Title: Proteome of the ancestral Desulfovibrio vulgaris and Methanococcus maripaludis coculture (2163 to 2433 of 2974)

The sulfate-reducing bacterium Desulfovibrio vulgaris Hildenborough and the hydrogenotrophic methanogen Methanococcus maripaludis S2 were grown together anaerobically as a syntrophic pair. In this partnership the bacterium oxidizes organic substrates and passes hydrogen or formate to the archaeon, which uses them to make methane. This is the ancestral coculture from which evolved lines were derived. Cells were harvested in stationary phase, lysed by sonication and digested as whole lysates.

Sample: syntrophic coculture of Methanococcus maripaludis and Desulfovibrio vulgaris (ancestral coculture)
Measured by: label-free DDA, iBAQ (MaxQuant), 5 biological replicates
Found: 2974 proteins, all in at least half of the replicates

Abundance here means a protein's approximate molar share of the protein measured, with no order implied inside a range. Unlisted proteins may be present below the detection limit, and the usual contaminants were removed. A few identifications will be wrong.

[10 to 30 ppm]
apt2, Adenine phosphoribosyltransferase [Q6LZG8] from Methanococcus maripaludis
cheA, Chemotaxis protein CheA [Q6LYR1] from Methanococcus maripaludis
cheV-2, Chemotaxis protein CheV [Q72EC6] from Nitratidesulfovibrio vulgaris
cobQ, Probable cobyric acid synthase [Q6LXX9] from Methanococcus maripaludis
cynT, Carbonic anhydrase [Q72B61] from Nitratidesulfovibrio vulgaris
dacZ, Diadenylate cyclase [Q6LX73] from Methanococcus maripaludis
DVUA0099, HAMP domain protein [Q72WJ0] from Nitratidesulfovibrio vulgaris
DVU_0027, Membrane protein, putative [Q72G34] from Nitratidesulfovibrio vulgaris
DVU_0130, Phosphoglycolate phosphatase, putative [Q72FT3] from Nitratidesulfovibrio vulgaris
DVU_0281, Exopolysaccharide biosynthesis protein, putative [Q72FD3] from Nitratidesulfovibrio vulgaris
DVU_0333, HDc domain-containing protein [Q72F81] from Nitratidesulfovibrio vulgaris
DVU_0335, 3-deoxy-D-manno-octulosonic acid transferase [Q72F79] from Nitratidesulfovibrio vulgaris
DVU_0362, Aminotransferase class IV [Q72F53] from Nitratidesulfovibrio vulgaris
DVU_0401, Uncharacterized protein [Q72F14] from Nitratidesulfovibrio vulgaris
DVU_0411, Heptosyltransferase family protein [Q72F07] from Nitratidesulfovibrio vulgaris
DVU_0932, Sensor histidine kinase [Q72DJ7] from Nitratidesulfovibrio vulgaris
DVU_0983, BFN domain-containing protein [Q72DE6] from Nitratidesulfovibrio vulgaris
DVU_1071, Uncharacterized protein [Q72D58] from Nitratidesulfovibrio vulgaris
DVU_1102, Baseplate assembly protein, putative [Q72D29] from Nitratidesulfovibrio vulgaris
DVU_1388, PBPb domain-containing protein [Q72C96] from Nitratidesulfovibrio vulgaris
DVU_1418, Histidine kinase [Q72C66] from Nitratidesulfovibrio vulgaris
DVU_1587, Amino-acid acetyltransferase [Q72BP7] from Nitratidesulfovibrio vulgaris
DVU_1600, Adenylate cyclase [Q72BN5] from Nitratidesulfovibrio vulgaris
DVU_1671, ABC transporter, ATP-binding protein/permease protein [Q72BG5] from Nitratidesulfovibrio vulgaris
DVU_1803, Glycosyl transferase, group 1 family protein [Q72B35] from Nitratidesulfovibrio vulgaris
DVU_1815, Cytochrome c oxidase subunit 1 [Q72B23] from Nitratidesulfovibrio vulgaris
DVU_2042, Fic family protein [Q72AF3] from Nitratidesulfovibrio vulgaris
DVU_2131, Nucleoside 2-deoxyribosyltransferase [Q72A66] from Nitratidesulfovibrio vulgaris
DVU_2242, Asparaginase family protein [Q729V6] from Nitratidesulfovibrio vulgaris
DVU_2352, Glycosyl transferase, group 2 family protein [Q729J8] from Nitratidesulfovibrio vulgaris
DVU_2356, Membrane protein, putative [Q729J4] from Nitratidesulfovibrio vulgaris
DVU_2379, Peptidase, M16 family, putative [Q729H2] from Nitratidesulfovibrio vulgaris
DVU_2547, Transcriptional regulator, putative [Q728Q6] from Nitratidesulfovibrio vulgaris
DVU_2570, GGDEF domain/HAMP domain protein [Q728N3] from Nitratidesulfovibrio vulgaris
DVU_2644, Transcriptional regulator, GntR family [Q728F9] from Nitratidesulfovibrio vulgaris
DVU_2804, Metallo-beta-lactamase family protein [Q727Q1] from Nitratidesulfovibrio vulgaris
DVU_2828, Site-specific recombinase, phage integrase family [Q727M7] from Nitratidesulfovibrio vulgaris
DVU_2975, Hydrolase, putative [Q726Y1] from Nitratidesulfovibrio vulgaris
DVU_2997, Glycosyltransferase-like protein [Q726V9] from Nitratidesulfovibrio vulgaris
DVU_3123, HD domain protein [Q726I4] from Nitratidesulfovibrio vulgaris
DVU_3140, Capsular polysaccharide transport protein, putative [Q726G8] from Nitratidesulfovibrio vulgaris
DVU_3142, Sigma-54 dependent transcriptional regulator [Q726G6] from Nitratidesulfovibrio vulgaris
DVU_3312, Heavy metal sensor signal transduction histidine kinase [Q725W3] from Nitratidesulfovibrio vulgaris
ehaP, Polyferredoxin [Q6LX89] from Methanococcus maripaludis
fen-1, Flap endonuclease 1 [Q6LXN6] from Methanococcus maripaludis
fliM, Flagellar motor switch protein FliM [Q72DL9] from Nitratidesulfovibrio vulgaris
fttA, Transcription termination factor FttA [Q6LZD5] from Methanococcus maripaludis
glgB, 1,4-alpha-glucan branching enzyme GlgB [Q729V5] from Nitratidesulfovibrio vulgaris
glmM, Phosphoglucosamine mutase [Q6LYB4] from Methanococcus maripaludis
ispH, 4-hydroxy-3-methylbut-2-enyl diphosphate reductase [Q72G08] from Nitratidesulfovibrio vulgaris
lytR, DNA-binding response regulator LytR [Q72EI2] from Nitratidesulfovibrio vulgaris
miaB, tRNA-2-methylthio-N(6)-dimethylallyladenosine synthase [Q72DE5] from Nitratidesulfovibrio vulgaris
MMP0070, Tungsten containing formylmethanofruran dehydrogenase subunit C-related protein [Q6M147] from Methanococcus maripaludis
MMP0218, Uncharacterized protein [Q6M0Q1] from Methanococcus maripaludis
MMP0247, Probable Brix domain-containing ribosomal biogenesis protein [Q6M0M3] from Methanococcus maripaludis
MMP0314, Coenzyme F390 synthetase [Q6M0F7] from Methanococcus maripaludis
MMP0357, UDP-N-acetylglucosamine 2-epimerase homolog [Q6M0B4] from Methanococcus maripaludis
MMP0382, RNase L inhibitor [Q6M089] from Methanococcus maripaludis
MMP0458, GH3 auxin-responsive promoter [Q6M015] from Methanococcus maripaludis
MMP0505, DUF364 domain-containing protein [Q6LZW8] from Methanococcus maripaludis
MMP0544, MoaA/nifB/pqqE family [Q6LZS9] from Methanococcus maripaludis
MMP0642, UPF0285 protein MMP0642 [Q6LZI6] from Methanococcus maripaludis
MMP0814, S_layer_C domain-containing protein [Q6LZ15] from Methanococcus maripaludis
MMP1056, YcaO domain-containing protein [Q6LYD5] from Methanococcus maripaludis
MMP1495, Radical SAM core domain-containing protein [Q6LX57] from Methanococcus maripaludis
MMP1518, Sulfate/molybdate ABC-transporter homolog, ATPase subunit [Q6LX35] from Methanococcus maripaludis
MMP1585, Arginase [Q6LWW9] from Methanococcus maripaludis
MMP1657, DUF43 domain-containing protein [Q6LWQ1] from Methanococcus maripaludis
MMP1690, Similar to phosphoribosylformimino-5-aminoimidazole carboxamide ribotide isomerase [Q6LWL9] from Methanococcus maripaludis
mnmG, tRNA uridine 5-carboxymethylaminomethyl modification enzyme MnmG [Q72B11] from Nitratidesulfovibrio vulgaris
nadE, Glutamine-dependent NAD(+) synthetase [Q72BM5] from Nitratidesulfovibrio vulgaris
pdaD, Pyruvoyl-dependent arginine decarboxylase [Q6LWX2] from Methanococcus maripaludis
rlmE, Ribosomal RNA large subunit methyltransferase E [Q6LZL8] from Methanococcus maripaludis
rqcH, Archaeal Rqc2 homolog aRqcH [Q6LYG3] from Methanococcus maripaludis
sppA, Signal peptide peptidase SppA, 36K type [Q726F9] from Nitratidesulfovibrio vulgaris
sun, Sun protein [Q725R1] from Nitratidesulfovibrio vulgaris
trpG, Anthranilate synthase, glutamine amidotransferase component [Q72EV2] from Nitratidesulfovibrio vulgaris
ubiX, Flavin prenyltransferase UbiX [Q725W8] from Nitratidesulfovibrio vulgaris
uvrB, UvrABC system protein B [Q72BN0] from Nitratidesulfovibrio vulgaris
vorB, 2-oxoisovalerate oxidoreductase subunit beta [Q6LXS6] from Methanococcus maripaludis

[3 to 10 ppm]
acpS, Holo-[acyl-carrier-protein] synthase [Q72AT2] from Nitratidesulfovibrio vulgaris
acs, Acetyl-CoA synthetase [Q72E31] from Nitratidesulfovibrio vulgaris
ald, Alanine dehydrogenase [Q72EK7] from Nitratidesulfovibrio vulgaris
aroK, Shikimate kinase [Q6M0F1] from Methanococcus maripaludis
aroK-2, Shikimate kinase [Q728T1] from Nitratidesulfovibrio vulgaris
cbiA, Cobyrinic acid a,c-diamide synthase:Cobyrinic acid a,c-diamide synthase CbiA [Q6LX74] from Methanococcus maripaludis
cbiG, Cobalamin (Vitamin B12) biosynthesis CbiG protein [Q6LWW3] from Methanococcus maripaludis
coaD, Phosphopantetheine adenylyltransferase [Q72BV2] from Nitratidesulfovibrio vulgaris
cobB-1, Cobyrinate a,c-diamide synthase [Q72F13] from Nitratidesulfovibrio vulgaris
cobH, Precorrin-8X methylmutase [Q726L9] from Nitratidesulfovibrio vulgaris
cobM, Precorrin-4 C11-methyltransferase [Q727V6] from Nitratidesulfovibrio vulgaris
cofD, 2-phospho-L-lactate transferase [Q6M067] from Methanococcus maripaludis
cutE, Apolipoprotein N-acyltransferase [Q72AY0] from Nitratidesulfovibrio vulgaris
dacA, Diadenylate cyclase [Q72CK3] from Nitratidesulfovibrio vulgaris
DVUA0003, Uncharacterized protein [Q72WT6] from Nitratidesulfovibrio vulgaris
DVUA0021, HlyD_D23 domain-containing protein [Q72WR8] from Nitratidesulfovibrio vulgaris
DVUA0028, PilZ domain-containing protein [Q72WR1] from Nitratidesulfovibrio vulgaris
DVUA0077, Transport permease protein [Q72WL2] from Nitratidesulfovibrio vulgaris
DVUA0098, Dehydrogenase, putative [Q72WJ1] from Nitratidesulfovibrio vulgaris
DVUA0120, Type III secretion protein, putative [Q72WG9] from Nitratidesulfovibrio vulgaris
DVU_0018, Methyl-accepting chemotaxis protein, putative [Q72G42] from Nitratidesulfovibrio vulgaris
DVU_0040, Uncharacterized protein [Q72G21] from Nitratidesulfovibrio vulgaris
DVU_0045, Flagellar protein [Q72G18] from Nitratidesulfovibrio vulgaris
DVU_0053, Sulfate permease, putative [Q72G10] from Nitratidesulfovibrio vulgaris
DVU_0109, Histidine kinase [Q72FV4] from Nitratidesulfovibrio vulgaris
DVU_0135, ATP_bind_3 domain-containing protein [Q72FS8] from Nitratidesulfovibrio vulgaris
DVU_0144, D-glycero-beta-D-manno-heptose 1-phosphate adenylyltransferase [Q72FR9] from Nitratidesulfovibrio vulgaris
DVU_0155, Type I phosphodiesterase/nucleotide pyrophosphatase family protein [Q72FQ8] from Nitratidesulfovibrio vulgaris
DVU_0168, Oligopeptide/dipeptide ABC transporter, permease protein [Q72FP5] from Nitratidesulfovibrio vulgaris
DVU_0176, Glycerophosphoryl diester phosphodiesterase family protein [Q72FN7] from Nitratidesulfovibrio vulgaris
DVU_0270, Histidine kinase [Q72FE4] from Nitratidesulfovibrio vulgaris
DVU_0295, Amine oxidase, flavin-containing [Q72FB9] from Nitratidesulfovibrio vulgaris
DVU_0351, Cytidine 5monophosphate N-acetylneuraminic acid synthetase, putative/polysaccharide biosynthesis protein [Q72F63] from Nitratidesulfovibrio vulgaris
DVU_0431, Ech hydrogenase, subunit EchD, putative [Q72EY7] from Nitratidesulfovibrio vulgaris
DVU_0437, Efflux transporter, RND family, MFP subunit [Q72EY1] from Nitratidesulfovibrio vulgaris
DVU_0439, YCII-related domain protein [Q72EX9] from Nitratidesulfovibrio vulgaris
DVU_0520, Flagellar hook-associated protein FlgL, putative [Q72EP9] from Nitratidesulfovibrio vulgaris
DVU_0561, Glycosyl transferase, group 1 family protein [Q72EL7] from Nitratidesulfovibrio vulgaris
DVU_0562, ISD1, transposase OrfA [Q72EL6] from Nitratidesulfovibrio vulgaris
DVU_0567, TerC family protein [Q72EL1] from Nitratidesulfovibrio vulgaris
DVU_0582, Histidine kinase [Q72EJ6] from Nitratidesulfovibrio vulgaris
DVU_0655, PHP domain protein [Q72EC3] from Nitratidesulfovibrio vulgaris
DVU_0669, Nucleotid_trans domain-containing protein [Q72EA9] from Nitratidesulfovibrio vulgaris
DVU_0688, Uncharacterized protein [Q72E90] from Nitratidesulfovibrio vulgaris
DVU_0744, Sigma-54 dependent transcriptional regulator/response regulator [Q72E35] from Nitratidesulfovibrio vulgaris
DVU_0803, Histidine kinase [Q72DX6] from Nitratidesulfovibrio vulgaris
DVU_0867, Aromatic amino acid decarboxylase, putative [Q72DR2] from Nitratidesulfovibrio vulgaris
DVU_0882, Uncharacterized protein [Q72DP7] from Nitratidesulfovibrio vulgaris
DVU_0896, Lipoprotein, NLP/P60 family [Q72DN3] from Nitratidesulfovibrio vulgaris
DVU_0952, Metallophosphoesterase [Q72DH7] from Nitratidesulfovibrio vulgaris
DVU_0998, Heptosyltransferase family protein [Q72DD1] from Nitratidesulfovibrio vulgaris
DVU_1001, Coenzyme A binding protein [Q72DC8] from Nitratidesulfovibrio vulgaris
DVU_1002, Conserved domain protein [Q72DC7] from Nitratidesulfovibrio vulgaris
DVU_1034, Uncharacterized protein [Q72D95] from Nitratidesulfovibrio vulgaris
DVU_1052, CBS domain protein [Q72D77] from Nitratidesulfovibrio vulgaris
DVU_1054, D,D-heptose 1,7-bisphosphate phosphatase [Q72D75] from Nitratidesulfovibrio vulgaris
DVU_1060, Glycosyl transferase, group 1 family protein [Q72D69] from Nitratidesulfovibrio vulgaris
DVU_1086, Uncharacterized protein [Q72D44] from Nitratidesulfovibrio vulgaris
DVU_1165, Pyridine nucleotide-disulfide oxidoreductase [Q72CW8] from Nitratidesulfovibrio vulgaris
DVU_1202, Cytidine/deoxycytidylate deaminase family protein [Q72CT1] from Nitratidesulfovibrio vulgaris
DVU_1246, Membrane protein, putative [Q72CN7] from Nitratidesulfovibrio vulgaris
DVU_1252, Membrane protein, putative [Q72CN1] from Nitratidesulfovibrio vulgaris
DVU_1349, Geranylgeranyl diphosphate synthase [Q72CD4] from Nitratidesulfovibrio vulgaris
DVU_1389, Uncharacterized protein [Q72C95] from Nitratidesulfovibrio vulgaris
DVU_1404, Radical SAM domain protein [Q72C80] from Nitratidesulfovibrio vulgaris
DVU_1409, Uncharacterized protein [Q72C75] from Nitratidesulfovibrio vulgaris
DVU_1431, Hpt domain protein/STAS domain protein [Q72C53] from Nitratidesulfovibrio vulgaris
DVU_1456, GTP cyclohydrolase 1 type 2 homolog [Q72C28] from Nitratidesulfovibrio vulgaris
DVU_1464, Heptosyltransferase family protein [Q72C20] from Nitratidesulfovibrio vulgaris
DVU_1662, Lipopolysaccharide export system permease protein LptF [Q72BH4] from Nitratidesulfovibrio vulgaris
DVU_1687, Glycosyl transferase, group 2 family protein [Q72BE9] from Nitratidesulfovibrio vulgaris
DVU_1902, PpiC domain-containing protein [Q72AT8] from Nitratidesulfovibrio vulgaris
DVU_1912, t(6)A37 threonylcarbamoyladenosine biosynthesis protein TsaE [Q72AS9] from Nitratidesulfovibrio vulgaris
DVU_1978, Na+/H+ antiporter family protein [Q72AL4] from Nitratidesulfovibrio vulgaris
DVU_2114, Sigma-54 dependent transcriptional regulator/response regulator [Q72A83] from Nitratidesulfovibrio vulgaris
DVU_2148, CBS/transporter associated domain protein [Q72A49] from Nitratidesulfovibrio vulgaris
DVU_2177, Uncharacterized protein [Q72A20] from Nitratidesulfovibrio vulgaris
DVU_2245, MutT/nudix family protein [Q729V3] from Nitratidesulfovibrio vulgaris
DVU_2246, S1 RNA binding domain protein [Q729V2] from Nitratidesulfovibrio vulgaris
DVU_2272, Formate acetyltransferase, putative [Q729S7] from Nitratidesulfovibrio vulgaris
DVU_2275, Sigma-54 dependent transcriptional regulator [Q729S4] from Nitratidesulfovibrio vulgaris
DVU_2303, Conserved domain protein [Q729P7] from Nitratidesulfovibrio vulgaris
DVU_2343, Amino acid ABC transporter, ATP-binding protein [Q729K7] from Nitratidesulfovibrio vulgaris
DVU_2365, DUF1009 domain-containing protein [Q729I5] from Nitratidesulfovibrio vulgaris
DVU_2392, Type III secretion chaperone, CesT family [Q729F9] from Nitratidesulfovibrio vulgaris
DVU_2394, Sigma-54 dependent transcriptional regulator/response regulator [Q729F7] from Nitratidesulfovibrio vulgaris
DVU_2412, Histidine kinase [Q729D9] from Nitratidesulfovibrio vulgaris
DVU_2435, Transporter, CorA family [Q729B6] from Nitratidesulfovibrio vulgaris
DVU_2544, Iron-sulfur cluster-binding protein [Q728Q9] from Nitratidesulfovibrio vulgaris
DVU_2630, Lipoprotein, putative [Q728H3] from Nitratidesulfovibrio vulgaris
DVU_2636, HlyD_D23 domain-containing protein [Q728G7] from Nitratidesulfovibrio vulgaris
DVU_2697, Lipoprotein [Q728A7] from Nitratidesulfovibrio vulgaris
DVU_2779, Extracellular solute-binding protein, putative [Q727S6] from Nitratidesulfovibrio vulgaris
DVU_2781, Lipoprotein [Q727S4] from Nitratidesulfovibrio vulgaris
DVU_2799, Transcriptional regulator, MarR family [Q727Q6] from Nitratidesulfovibrio vulgaris
DVU_2896, TPR domain protein [Q727F9] from Nitratidesulfovibrio vulgaris
DVU_2995, Glycosyl transferase, group 1 family protein [Q726W1] from Nitratidesulfovibrio vulgaris
DVU_3002, Conserved domain protein [Q726V4] from Nitratidesulfovibrio vulgaris
DVU_3003, Radical SAM domain protein [Q726V3] from Nitratidesulfovibrio vulgaris
DVU_3010, Aminotransferase, DegT/DnrJ/EryC1/StrS family [Q726U6] from Nitratidesulfovibrio vulgaris
DVU_3077, AhpC/TSA family protein [Q726M9] from Nitratidesulfovibrio vulgaris
DVU_3180, GGDEF domain protein [Q726B9] from Nitratidesulfovibrio vulgaris
DVU_3202, Hydrolase, TatD family [Q725L1] from Nitratidesulfovibrio vulgaris
DVU_3219, Uncharacterized protein [Q725H7] from Nitratidesulfovibrio vulgaris
DVU_3237, Phosphoenolpyruvate synthase [Q725J3] from Nitratidesulfovibrio vulgaris
DVU_3238, Response regulator [Q725J2] from Nitratidesulfovibrio vulgaris
DVU_3250, Uncharacterized protein [Q726B5] from Nitratidesulfovibrio vulgaris
DVU_3255, Transcriptional regulator, CopG family [Q726B0] from Nitratidesulfovibrio vulgaris
DVU_3264, Tartrate dehydratase alpha subunit, putative [Q726A9] from Nitratidesulfovibrio vulgaris
DVU_3268, Arginine dihydrolase ArgZ/ArgE-like C-terminal second subdomain domain-containing protein [Q726A5] from Nitratidesulfovibrio vulgaris
DVU_3290, Conserved domain protein [Q725Y4] from Nitratidesulfovibrio vulgaris
DVU_3303, Endopeptidase La [Q725X1] from Nitratidesulfovibrio vulgaris
dxr, 1-deoxy-D-xylulose 5-phosphate reductoisomerase [Q72DR3] from Nitratidesulfovibrio vulgaris
ecfA, Energy-coupling factor transporter ATP-binding protein EcfA [Q6LX68] from Methanococcus maripaludis
ehbL, Ferredoxin [Q6LWT3] from Methanococcus maripaludis
endA, tRNA-splicing endonuclease [Q6LY59] from Methanococcus maripaludis
fumA, Fumarate hydratase [Q6M0Y8] from Methanococcus maripaludis
glgP, Glycogen phosphorylase [Q6LXX5] from Methanococcus maripaludis
glnP, Glutamine ABC transporter, permease protein [Q72FV7] from Nitratidesulfovibrio vulgaris
hel308, ATP-dependent DNA helicase Hel308 [Q6LYU7] from Methanococcus maripaludis
hsdM, Site-specific DNA-methyltransferase (adenine-specific) [Q72BC7] from Nitratidesulfovibrio vulgaris
hupD, Hydrogenase expression/formation protein HupD [Q72AR9] from Nitratidesulfovibrio vulgaris
hypA, Hydrogenase maturation factor HypA [Q6M0H0] from Methanococcus maripaludis
hypF, Carbamoyltransferase HypF [Q726N9] from Nitratidesulfovibrio vulgaris
iorB1, Indolepyruvate oxidoreductase subunit beta 1 [Q6M0F6] from Methanococcus maripaludis
lepA, Elongation factor 4 [Q72E76] from Nitratidesulfovibrio vulgaris
ligA, DNA ligase [Q72BM7] from Nitratidesulfovibrio vulgaris
LigT, RNA 2,3-cyclic phosphodiesterase [Q6LZL3] from Methanococcus maripaludis
lipA, Lipoyl synthase [Q72DM4] from Nitratidesulfovibrio vulgaris
MMP0033, LysR family member [Q6M184] from Methanococcus maripaludis
MMP0095, PHP domain protein [Q6M123] from Methanococcus maripaludis
MMP0122, Replication factor A1 [Q6M0Z6] from Methanococcus maripaludis
MMP0158, Uncharacterized protein [Q6M0W0] from Methanococcus maripaludis
MMP0235, Uncharacterized protein [Q6M0N5] from Methanococcus maripaludis
MMP0241, Conserved hypothetical archaeal protein [Q6M0M9] from Methanococcus maripaludis
MMP0306, Oxidoreductase family member subunit alpha [Q6M0G5] from Methanococcus maripaludis
MMP0350, Bacterial transferase hexapeptide repeat [Q6M0C1] from Methanococcus maripaludis
MMP0363, Methanol dehydrogenase regulatory protein related protein [Q6M0A8] from Methanococcus maripaludis
MMP0390, Probable inosine/xanthosine triphosphatase [Q6M081] from Methanococcus maripaludis
MMP0408, H+-transporting two-sector ATPase, A subunit [Q6M063] from Methanococcus maripaludis
MMP0438, Epoxyqueuosine reductase QueG [Q6M034] from Methanococcus maripaludis
MMP0457, Probable ATP dependent RNA helicase [Q6M016] from Methanococcus maripaludis
MMP0549, Uncharacterized protein [Q6LZS5] from Methanococcus maripaludis
MMP0563, Conserved hypothetical archaeal protein [Q6LZR1] from Methanococcus maripaludis
MMP0581, Lactamase_B domain-containing protein [Q6LZP3] from Methanococcus maripaludis
MMP0701, DUF1890 domain-containing protein [Q6LZC8] from Methanococcus maripaludis
MMP0764, Uncharacterized protein [Q6LZ65] from Methanococcus maripaludis
MMP0863, CBS domain [Q6LYX2] from Methanococcus maripaludis
MMP0900, Rhodanese-like [Q6LYT7] from Methanococcus maripaludis
MMP0929, Methyl-accepting chemotaxis protein (MCP) [Q6LYQ9] from Methanococcus maripaludis
MMP0939, Glyceraldehyde 3-phosphate phosphatase [Q6LYP9] from Methanococcus maripaludis
MMP0991, Uncharacterized protein [Q6LYK0] from Methanococcus maripaludis
MMP1065, Conserved hypothetical archaeal protein [Q6LYC6] from Methanococcus maripaludis
MMP1069, Basic helix-loop-helix dimerization domain bHLH:Peptidase U7:Signal peptide peptidase, SppA 36 kDa type [Q6LYC2] from Methanococcus maripaludis
MMP1209, NurA domain-containing protein [Q6LXY5] from Methanococcus maripaludis
MMP1264, DNA helicase [Q6LXT3] from Methanococcus maripaludis
MMP1291, Glycoside hydrolase, family 57 [Q6LXQ8] from Methanococcus maripaludis
MMP1300, Uncharacterized protein [Q6LXP9] from Methanococcus maripaludis
MMP1306, 4-phosphopantoate--beta-alanine ligase [Q6LXP3] from Methanococcus maripaludis
MMP1314, Phosphoesterase, RecJ-like:RNA binding S1:OB-fold nucleic acid binding domain Related protein [Q6LXN5] from Methanococcus maripaludis
MMP1375, SAM (And some other nucleotide) binding motif [Q6LXH6] from Methanococcus maripaludis
MMP1594, Uncharacterized protein [Q6LWW0] from Methanococcus maripaludis
MMP1598, DUF483 domain-containing protein [Q6LWV6] from Methanococcus maripaludis
MMP1619, Molybdenum cofactor biosynthesis protein:MoeA N-terminal region, domain I and II:MoeA C-terminal, domain IV [Q6LWT7] from Methanococcus maripaludis
mptG, Beta-ribofuranosylaminobenzene 5-phosphate synthase [Q6M0J1] from Methanococcus maripaludis
pcm, Protein-L-isoaspartate O-methyltransferase [Q6M116] from Methanococcus maripaludis
pelA, Protein pelota homolog [Q6M133] from Methanococcus maripaludis
pomA, Chemotaxis protein PomA [Q72ED8] from Nitratidesulfovibrio vulgaris
proB, Glutamate 5-kinase [Q72DJ9] from Nitratidesulfovibrio vulgaris
prsA, Ribose-phosphate pyrophosphokinase [Q6M061] from Methanococcus maripaludis
pstB, Phosphate import ATP-binding protein PstB [Q6LY93] from Methanococcus maripaludis
pyrF, Orotidine 5'-phosphate decarboxylase [Q6LZM2] from Methanococcus maripaludis
qrcD, Menaquinone reductase, integral membrane subunit [Q72E86] from Nitratidesulfovibrio vulgaris
queE, 7-carboxy-7-deazaguanine synthase [Q6M141] from Methanococcus maripaludis
recJ, Single-stranded-DNA-specific exonuclease RecJ [Q72DM5] from Nitratidesulfovibrio vulgaris
rhlE, ATP-dependent RNA helicase RhlE [Q72AL0] from Nitratidesulfovibrio vulgaris
rlmN, Dual-specificity RNA methyltransferase RlmN [Q727F1] from Nitratidesulfovibrio vulgaris
rluC, Ribosomal large subunit pseudouridine synthase C [Q725K3] from Nitratidesulfovibrio vulgaris
rnp1, Ribonuclease P protein component 1 [P60832] from Methanococcus maripaludis
secF, Protein-export membrane protein SecF [Q6LX29] from Methanococcus maripaludis
selD, Selenide, water dikinase [P60820] from Methanococcus maripaludis
selD, Selenide, water dikinase [Q72CF1] from Nitratidesulfovibrio vulgaris
tadA, tRNA-specific adenosine deaminase [Q72BV6] from Nitratidesulfovibrio vulgaris
taw1, S-adenosyl-L-methionine-dependent tRNA 4-demethylwyosine synthase [Q6LXB2] from Methanococcus maripaludis
taw3, tRNA(Phe) 7-((3-amino-3-carboxypropyl)-4-demethylwyosine(37)-N(4))-methyltransferase [Q6M0G1] from Methanococcus maripaludis
tgtA, tRNA-guanine(15) transglycosylase [Q6LZL5] from Methanococcus maripaludis
tilS, tRNA(Ile)-lysidine synthase [Q72C25] from Nitratidesulfovibrio vulgaris
trm1, tRNA (guanine(26)-N(2))-dimethyltransferase [P0CW65] from Methanococcus maripaludis
tsaD, tRNA N6-adenosine threonylcarbamoyltransferase [Q72B00] from Nitratidesulfovibrio vulgaris
uup, ATP-binding protein Uup [Q72AL3] from Nitratidesulfovibrio vulgaris
yqiX, Solute-binding protein/glutamate receptor:Bacterial extracellular solute-binding protein, family 3 [Q6LWS4] from Methanococcus maripaludis